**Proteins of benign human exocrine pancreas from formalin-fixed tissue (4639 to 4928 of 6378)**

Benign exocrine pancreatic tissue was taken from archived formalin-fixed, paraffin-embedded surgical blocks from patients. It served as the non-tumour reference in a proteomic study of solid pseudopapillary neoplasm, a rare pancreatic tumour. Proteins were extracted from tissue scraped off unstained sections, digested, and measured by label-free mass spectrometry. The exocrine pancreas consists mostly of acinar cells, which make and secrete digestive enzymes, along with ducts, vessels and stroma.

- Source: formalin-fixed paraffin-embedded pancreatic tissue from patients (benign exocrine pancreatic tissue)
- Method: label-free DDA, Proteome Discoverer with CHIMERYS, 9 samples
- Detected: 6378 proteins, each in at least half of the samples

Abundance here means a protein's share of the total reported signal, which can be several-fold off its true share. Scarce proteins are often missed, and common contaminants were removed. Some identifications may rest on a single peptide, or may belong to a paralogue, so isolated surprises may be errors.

- TAMM41, Phosphatidate cytidylyltransferase, mitochondrial [4.4 ppm]
- SRBD1, S1 RNA-binding domain-containing protein 1 [4.4 ppm]
- ACBD5, Acyl-CoA-binding domain-containing protein 5 [4.4 ppm]
- CDC42BPA, Serine/threonine-protein kinase MRCK alpha [4.4 ppm]
- PSD3, PH and SEC7 domain-containing protein 3 [4.4 ppm]
- INTS2, Integrator complex subunit 2 [4.4 ppm]
- BBS1, BBSome complex member BBS1 [4.4 ppm]
- APBA2, Amyloid-beta A4 precursor protein-binding family A member 2 [4.4 ppm]
- ARHGEF40, Rho guanine nucleotide exchange factor 40 [4.4 ppm]
- CDK9, Cyclin-dependent kinase 9 [4.4 ppm]
- MGAM, Maltase-glucoamylase [4.4 ppm]
- CUL7, Cullin-7 [4.4 ppm]
- GPRC5A, Retinoic acid-induced protein 3 [4.4 ppm]
- TRPV2, Transient receptor potential cation channel subfamily V member 2 [4.4 ppm]
- SMAD2, Mothers against decapentaplegic homolog 2 [4.4 ppm]
- VNN2, Pantetheine hydrolase VNN2 [4.4 ppm]
- FCGRT, IgG receptor FcRn large subunit p51 [4.4 ppm]
- NBEA, Neurobeachin [4.4 ppm]
- CLGN, Calmegin [4.4 ppm]
- THAP11, THAP domain-containing protein 11 [4.4 ppm]
- LSM1, U6 snRNA-associated Sm-like protein LSm1 [4.4 ppm]
- STX18, Syntaxin-18 [4.3 ppm]
- PIK3R1, Phosphatidylinositol 3-kinase regulatory subunit alpha [4.3 ppm]
- NR3C1, Glucocorticoid receptor [4.3 ppm]
- STAG1, Cohesin subunit SA-1 [4.3 ppm]
- ADCK1, AarF domain-containing protein kinase 1 [4.3 ppm]
- KBTBD6, Kelch repeat and BTB domain-containing protein 6 [4.3 ppm]
- DCUN1D1, DCN1-like protein 1 [4.3 ppm]
- NTMT1, N-terminal Xaa-Pro-Lys N-methyltransferase 1 [4.3 ppm]
- MME, Neprilysin [4.3 ppm]
- PARN, Poly(A)-specific ribonuclease PARN [4.3 ppm]
- BOP1, Ribosome biogenesis protein BOP1 [4.3 ppm]
- WDR44, WD repeat-containing protein 44 [4.3 ppm]
- ANAPC7, Anaphase-promoting complex subunit 7 [4.3 ppm]
- AS3MT, Arsenite methyltransferase [4.3 ppm]
- HEATR5B, HEAT repeat-containing protein 5B [4.3 ppm]
- ABI2, Abl interactor 2 [4.3 ppm]
- EMB, Embigin [4.3 ppm]
- NMNAT3, Nicotinamide/nicotinic acid mononucleotide adenylyltransferase 3 [4.3 ppm]
- MIEN1, Migration and invasion enhancer 1 [4.3 ppm]
- NAA35, N-alpha-acetyltransferase 35, NatC auxiliary subunit [4.3 ppm]
- ABCC3, ATP-binding cassette sub-family C member 3 [4.3 ppm]
- ADH6, Alcohol dehydrogenase 6 [4.3 ppm]
- TOMM20, Mitochondrial import receptor subunit TOM20 homolog [4.3 ppm]
- OSBPL6, Oxysterol-binding protein-related protein 6 [4.3 ppm]
- CDH11, Cadherin-11 [4.3 ppm]
- TFCP2, Alpha-globin transcription factor CP2 [4.3 ppm]
- EPM2A, Laforin [4.3 ppm]
- NDC1, Nucleoporin NDC1 [4.3 ppm]
- ACTBL2, Beta-actin-like protein 2 [4.3 ppm]
- CD276, CD276 antigen [4.2 ppm]
- SAP130, Histone deacetylase complex subunit SAP130 [4.2 ppm]
- ASAP1, Arf-GAP with SH3 domain, ANK repeat and PH domain-containing protein 1 [4.2 ppm]
- ITM2B, Integral membrane protein 2B [4.2 ppm]
- TDRD7, Tudor domain-containing protein 7 [4.2 ppm]
- TMPPE, Transmembrane protein with metallophosphoesterase domain [4.2 ppm]
- SBF1, Myotubularin-related protein 5 [4.2 ppm]
- DEPDC5, GATOR1 complex protein DEPDC5 [4.2 ppm]
- FCHO2, F-BAR domain only protein 2 [4.2 ppm]
- TRAPPC3, Trafficking protein particle complex subunit 3 [4.2 ppm]
- DUSP12, Dual specificity protein phosphatase 12 [4.2 ppm]
- TRO, Trophinin [4.2 ppm]
- SFRP1, Secreted frizzled-related protein 1 [4.2 ppm]
- SQLE, Squalene monooxygenase [4.2 ppm]
- CRTAC1, Cartilage acidic protein 1 [4.2 ppm]
- SHOC2, Leucine-rich repeat protein SHOC-2 [4.2 ppm]
- CHP1, Calcineurin B homologous protein 1 [4.2 ppm]
- RNF170, E3 ubiquitin-protein ligase RNF170 [4.2 ppm]
- LOXL1, Lysyl oxidase homolog 1 [4.2 ppm]
- ARVCF, Splicing regulator ARVCF [4.2 ppm]
- UBA7, Ubiquitin-like modifier-activating enzyme 7 [4.2 ppm]
- TP53BP2, Apoptosis-stimulating of p53 protein 2 [4.2 ppm]
- REPS1, RalBP1-associated Eps domain-containing protein 1 [4.2 ppm]
- ATG9A, Autophagy-related protein 9A [4.2 ppm]
- COMP, Cartilage oligomeric matrix protein [4.2 ppm]
- TMEM45B, Transmembrane protein 45B [4.2 ppm]
- GPNMB, Transmembrane glycoprotein NMB [4.2 ppm]
- MRPL35, Large ribosomal subunit protein bL35m [4.2 ppm]
- LEF1, Lymphoid enhancer-binding factor 1 [4.2 ppm]
- HPS1, BLOC-3 complex member HPS1 [4.2 ppm]
- OLFM1, Noelin [4.1 ppm]
- NAT1, Arylamine N-acetyltransferase 1 [4.1 ppm]
- HEATR3, HEAT repeat-containing protein 3 [4.1 ppm]
- NEU1, Sialidase-1 [4.1 ppm]
- YTHDC1, YTH domain-containing protein 1 [4.1 ppm]
- HCCS, Holocytochrome c-type synthase [4.1 ppm]
- PRKD2, Serine/threonine-protein kinase D2 [4.1 ppm]
- CALML4, Calmodulin-like protein 4 [4.1 ppm]
- FGGY, FGGY carbohydrate kinase domain-containing protein [4.1 ppm]
- MRM2, rRNA methyltransferase 2, mitochondrial [4.1 ppm]
- HMCES, Abasic site processing protein HMCES [4.1 ppm]
- NUCKS1, Nuclear ubiquitous casein and cyclin-dependent kinase substrate 1 [4.1 ppm]
- POLB, DNA polymerase beta [4.1 ppm]
- MORF4L2, Mortality factor 4-like protein 2 [4.1 ppm]
- AOC1, Diamine oxidase [copper-containing] [4.1 ppm]
- LSM12, Protein LSM12 [4.1 ppm]
- RPL39, Large ribosomal subunit protein eL39 [4.1 ppm]
- PHACTR2, Phosphatase and actin regulator 2 [4.1 ppm]
- RHPN2, Rhophilin-2 [4.1 ppm]
- DCK, Deoxycytidine kinase [4.1 ppm]
- CBL, E3 ubiquitin-protein ligase CBL [4.1 ppm]
- MFAP1, Microfibrillar-associated protein 1 [4.1 ppm]
- CRBN, Protein cereblon [4.1 ppm]
- PDE4D, 3',5'-cyclic-AMP phosphodiesterase 4D [4.1 ppm]
- CLCN3, H(+)/Cl(-) exchange transporter 3 [4.1 ppm]
- MRPS17, Small ribosomal subunit protein uS17m [4.1 ppm]
- FBXL18, F-box/LRR-repeat protein 18 [4.1 ppm]
- CERS6, Ceramide synthase 6 [4.1 ppm]
- RBM38, RNA-binding protein 38 [4.1 ppm]
- RSF1, Remodeling and spacing factor 1 [4 ppm]
- UBAC1, Ubiquitin-associated domain-containing protein 1 [4 ppm]
- LTBP3, Latent-transforming growth factor beta-binding protein 3 [4 ppm]
- ZFP91, E3 ubiquitin-protein ligase ZFP91 [4 ppm]
- RNF7, RING-box protein 2 [4 ppm]
- SULT1A3, Sulfotransferase 1A3 [4 ppm]
- MICU1, Calcium uptake protein 1, mitochondrial [4 ppm]
- KIF3B, Kinesin-like protein KIF3B [4 ppm]
- F12, Coagulation factor XII [4 ppm]
- PIGX, GPI alpha-1,4-mannosyltransferase I, stabilizing subunit [4 ppm]
- CNOT6L, CCR4-NOT transcription complex subunit 6-like [4 ppm]
- ITGA11, Integrin alpha-11 [4 ppm]
- RTL8C, Retrotransposon Gag-like protein 8C [4 ppm]
- B4GALT1, Beta-1,4-galactosyltransferase 1 [4 ppm]
- TP53I11, Tumor protein p53-inducible protein 11 [4 ppm]
- LYSMD2, LysM and putative peptidoglycan-binding domain-containing protein 2 [4 ppm]
- NHLRC3, NHL repeat-containing protein 3 [4 ppm]
- MINDY1, Ubiquitin carboxyl-terminal hydrolase MINDY-1 [4 ppm]
- LYAR, Cell growth-regulating nucleolar protein [4 ppm]
- LMBRD1, Lysosomal cobalamin transport escort protein LMBD1 [4 ppm]
- DMXL2, DmX-like protein 2 [4 ppm]
- GPC4, Glypican-4 [4 ppm]
- ATP7A, Copper-transporting ATPase 1 [4 ppm]
- PFDN4, Prefoldin subunit 4 [4 ppm]
- EHD3, EH domain-containing protein 3 [4 ppm]
- CYTH1, Cytohesin-1 [4 ppm]
- FAM3B, Protein FAM3B [4 ppm]
- SAMD9, Sterile alpha motif domain-containing protein 9 [4 ppm]
- NDUFAF2, NADH dehydrogenase [ubiquinone] 1 alpha subcomplex assembly factor 2 [4 ppm]
- IFT70A, Intraflagellar transport protein 70A [3.9 ppm]
- PALM2AKAP2, PALM2-AKAP2 fusion protein [3.9 ppm]
- TTC8, Tetratricopeptide repeat protein 8 [3.9 ppm]
- SLC25A46, Mitochondrial outer membrane protein SLC25A46 [3.9 ppm]
- ABHD17B, Alpha/beta hydrolase domain-containing protein 17B [3.9 ppm]
- NCCRP1, F-box only protein 50 [3.9 ppm]
- ANKS1A, Ankyrin repeat and SAM domain-containing protein 1A [3.9 ppm]
- RIF1, Telomere-associated protein RIF1 [3.9 ppm]
- MAEA, E3 ubiquitin-protein transferase MAEA [3.9 ppm]
- MRPS15, Small ribosomal subunit protein uS15m [3.9 ppm]
- ARHGAP25, Rho GTPase-activating protein 25 [3.9 ppm]
- PTRH1, Peptidyl-tRNA hydrolase [3.9 ppm]
- ITIH5, Inter-alpha-trypsin inhibitor heavy chain H5 [3.9 ppm]
- MPP2, MAGUK p55 subfamily member 2 [3.9 ppm]
- RNF181, E3 ubiquitin-protein ligase RNF181 [3.9 ppm]
- MRPL2, Large ribosomal subunit protein uL2m [3.9 ppm]
- FBLIM1, Filamin-binding LIM protein 1 [3.9 ppm]
- PHF14, PHD finger protein 14 [3.9 ppm]
- MRPS35, Small ribosomal subunit protein mS35 [3.9 ppm]
- FAM177A1, Protein FAM177A1 [3.9 ppm]
- CYLD, Ubiquitin carboxyl-terminal hydrolase CYLD [3.9 ppm]
- WDFY4, WD repeat- and FYVE domain-containing protein 4 [3.9 ppm]
- IRF2BP1, Interferon regulatory factor 2-binding protein 1 [3.9 ppm]
- MUC2, Mucin-2 [3.9 ppm]
- HSPB8, Heat shock protein beta-8 [3.9 ppm]
- TMEM160, Transmembrane protein 160 [3.9 ppm]
- ARHGAP4, Rho GTPase-activating protein 4 [3.9 ppm]
- MADD, MAP kinase-activating death domain protein [3.9 ppm]
- RAB32, Ras-related protein Rab-32 [3.9 ppm]
- LYRM9, LYR motif-containing protein 9 [3.9 ppm]
- MRPS18C, Small ribosomal subunit protein bS18m [3.9 ppm]
- BID, BH3-interacting domain death agonist [3.9 ppm]
- SERPINI1, Neuroserpin [3.9 ppm]
- EGFR, Epidermal growth factor receptor [3.9 ppm]
- PON1, Serum paraoxonase/arylesterase 1 [3.9 ppm]
- VGF, Neurosecretory protein VGF [3.9 ppm]
- HTRA1, Serine protease HTRA1 [3.9 ppm]
- GLTP, Glycolipid transfer protein [3.9 ppm]
- RAB8A, Ras-related protein Rab-8A [3.8 ppm]
- ABCC8, ATP-binding cassette sub-family C member 8 [3.8 ppm]
- SPPL2A, Signal peptide peptidase-like 2A [3.8 ppm]
- CEACAM6, Cell adhesion molecule CEACAM6 [3.8 ppm]
- ABLIM2, Actin-binding LIM protein 2 [3.8 ppm]
- LPGAT1, Acyl-CoA:lysophosphatidylglycerol acyltransferase 1 [3.8 ppm]
- ZMYM4, Zinc finger MYM-type protein 4 [3.8 ppm]
- EXOSC4, Exosome complex component RRP41 [3.8 ppm]
- NHSL3, NHS-like protein 3 [3.8 ppm]
- OXR1, Oxidation resistance protein 1 [3.8 ppm]
- CTSL, Procathepsin L [3.8 ppm]
- PHRF1, PHD and RING finger domain-containing protein 1 [3.8 ppm]
- BSX, Brain-specific homeobox protein homolog [3.8 ppm]
- WARS2, Tryptophan--tRNA ligase, mitochondrial [3.8 ppm]
- SMC6, Structural maintenance of chromosomes protein 6 [3.8 ppm]
- EPHA2, Ephrin type-A receptor 2 [3.8 ppm]
- AFAP1L2, Actin filament-associated protein 1-like 2 [3.8 ppm]
- ABCB1, ATP-dependent translocase ABCB1 [3.8 ppm]
- DOLPP1, Dolichyldiphosphatase 1 [3.8 ppm]
- AMFR, E3 ubiquitin-protein ligase AMFR [3.8 ppm]
- THG1L, Probable tRNA(His) guanylyltransferase [3.8 ppm]
- TDRKH, Tudor and KH domain-containing protein [3.8 ppm]
- ABTB3, Ankyrin repeat- and BTB/POZ domain-containing protein 3 [3.8 ppm]
- IGHV1-2, Immunoglobulin heavy variable 1-2 [3.8 ppm]
- HPS4, BLOC-3 complex member HPS4 [3.8 ppm]
- ENGASE, Cytosolic endo-beta-N-acetylglucosaminidase [3.8 ppm]
- SH3TC1, SH3 domain and tetratricopeptide repeat-containing protein 1 [3.8 ppm]
- BRD2, Bromodomain-containing protein 2 [3.8 ppm]
- CREB1, Cyclic AMP-responsive element-binding protein 1 [3.8 ppm]
- IDUA, Alpha-L-iduronidase [3.8 ppm]
- TSR1, Pre-rRNA-processing protein TSR1 homolog [3.8 ppm]
- RAB37, Ras-related protein Rab-37 [3.8 ppm]
- WDR7, WD repeat-containing protein 7 [3.8 ppm]
- SEPSECS, O-phosphoseryl-tRNA(Sec) selenium transferase [3.8 ppm]
- ZC3H4, Zinc finger CCCH domain-containing protein 4 [3.8 ppm]
- PTGES, Prostaglandin E synthase [3.8 ppm]
- SLC15A4, Solute carrier family 15 member 4 [3.8 ppm]
- PPIP5K2, Inositol hexakisphosphate and diphosphoinositol-pentakisphosphate kinase 2 [3.8 ppm]
- GUCY2C, Guanylyl cyclase C [3.7 ppm]
- IL6ST, Interleukin-6 receptor subunit beta [3.7 ppm]
- NOP2, 28S rRNA (cytosine(4447)-C(5))-methyltransferase [3.7 ppm]
- CACNA2D1, Voltage-dependent calcium channel subunit alpha-2/delta-1 [3.7 ppm]
- ACTR3B, Actin-related protein 3B [3.7 ppm]
- IKBKB, Inhibitor of nuclear factor kappa-B kinase subunit beta [3.7 ppm]
- ATP2C1, Calcium-transporting ATPase type 2C member 1 [3.7 ppm]
- IGLV1-47, Immunoglobulin lambda variable 1-47 [3.7 ppm]
- IRF6, Interferon regulatory factor 6 [3.7 ppm]
- C1QA, Complement C1q subcomponent subunit A [3.7 ppm]
- DDX27, Probable ATP-dependent RNA helicase DDX27 [3.7 ppm]
- SPART, Spartin [3.7 ppm]
- LAS1L, Ribosomal biogenesis protein LAS1L [3.7 ppm]
- ANKRD28, Serine/threonine-protein phosphatase 6 regulatory ankyrin repeat subunit A [3.7 ppm]
- WDR12, Ribosome biogenesis protein WDR12 [3.7 ppm]
- FBXO6, F-box only protein 6 [3.7 ppm]
- VIPAS39, Spermatogenesis-defective protein 39 homolog [3.7 ppm]
- DDX41, Probable ATP-dependent RNA helicase DDX41 [3.7 ppm]
- CPLX2, Complexin-2 [3.7 ppm]
- SYT7, Synaptotagmin-7 [3.7 ppm]
- MICAL2, [F-actin]-monooxygenase MICAL2 [3.7 ppm]
- KIAA0319L, Dyslexia-associated protein KIAA0319-like protein [3.7 ppm]
- LCP2, Lymphocyte cytosolic protein 2 [3.7 ppm]
- LRRC8A, Volume-regulated anion channel subunit LRRC8A [3.7 ppm]
- SIRT2, NAD-dependent protein deacetylase sirtuin-2 [3.7 ppm]
- MRPS21, Small ribosomal subunit protein bS21m [3.7 ppm]
- TMEM120A, Transmembrane protein 120A [3.7 ppm]
- RAB11FIP5, Rab11 family-interacting protein 5 [3.7 ppm]
- IGLV3-19, Immunoglobulin lambda variable 3-19 [3.7 ppm]
- NCK2, Cytoplasmic protein NCK2 [3.7 ppm]
- ANKRD17, Ankyrin repeat domain-containing protein 17 [3.7 ppm]
- AMZ2, Archaemetzincin-2 [3.7 ppm]
- C1QL1, C1q-related factor [3.7 ppm]
- CNPY4, Protein canopy homolog 4 [3.7 ppm]
- CHD8, Chromodomain-helicase-DNA-binding protein 8 [3.7 ppm]
- PHF1, PHD finger protein 1 [3.7 ppm]
- CYP4F3, Cytochrome P450 4F3 [3.7 ppm]
- C19orf12, Protein C19orf12 [3.7 ppm]
- AGMAT, Guanidino acid hydrolase, mitochondrial [3.7 ppm]
- ERICH5, Glutamate-rich protein 5 [3.6 ppm]
- PODN, Podocan [3.6 ppm]
- SEZ6L2, Seizure 6-like protein 2 [3.6 ppm]
- TOR3A, Torsin-3A [3.6 ppm]
- CROCC, Rootletin [3.6 ppm]
- PCDH1, Protocadherin-1 [3.6 ppm]
- RASGRF2, Ras-specific guanine nucleotide-releasing factor 2 [3.6 ppm]
- NCF1, Neutrophil cytosol factor 1 [3.6 ppm]
- ZBTB20, Zinc finger and BTB domain-containing protein 20 [3.6 ppm]
- RBSN, Rabenosyn-5 [3.6 ppm]
- DENND10, DENN domain-containing protein 10 [3.6 ppm]
- MRPL53, Large ribosomal subunit protein mL53 [3.6 ppm]
- NOTUM, Palmitoleoyl-protein carboxylesterase NOTUM [3.6 ppm]
- IGHV5-51, Immunoglobulin heavy variable 5-51 [3.6 ppm]
- USP8, Ubiquitin carboxyl-terminal hydrolase 8 [3.6 ppm]
- OTC, Ornithine transcarbamylase, mitochondrial [3.6 ppm]
- ARHGEF5, Rho guanine nucleotide exchange factor 5 [3.6 ppm]
- PALM, Paralemmin-1 [3.6 ppm]
- ISCA1, Iron-sulfur cluster assembly 1 homolog, mitochondrial [3.6 ppm]
- CTU1, Cytoplasmic tRNA 2-thiolation protein 1 [3.6 ppm]
- CMC1, COX assembly mitochondrial protein homolog [3.6 ppm]
- SLC12A6, Solute carrier family 12 member 6 [3.6 ppm]
- AP3B2, AP-3 complex subunit beta-2 [3.6 ppm]
- DLG5, Disks large homolog 5 [3.6 ppm]
- SERPINA10, Protein Z-dependent protease inhibitor [3.6 ppm]
- DNAJB12, DnaJ homolog subfamily B member 12 [3.6 ppm]
- THOC6, THO complex subunit 6 [3.6 ppm]
- SCG5, Neuroendocrine protein 7B2 [3.6 ppm]
- CDK4, Cyclin-dependent kinase 4 [3.6 ppm]
- SULT2B1, Sulfotransferase 2B1 [3.6 ppm]
- DKK3, Dickkopf-related protein 3 [3.6 ppm]
- MEAK7, MTOR-associated protein MEAK7 [3.6 ppm]
- DLG3, Disks large homolog 3 [3.6 ppm]
- KBTBD4, Kelch repeat and BTB domain-containing protein 4 [3.6 ppm]
- COL7A1, Collagen alpha-1(VII) chain [3.6 ppm]
- PPM1H, Protein phosphatase 1H [3.6 ppm]
- PCIF1, mRNA (2'-O-methyladenosine-N(6)-)-methyltransferase [3.6 ppm]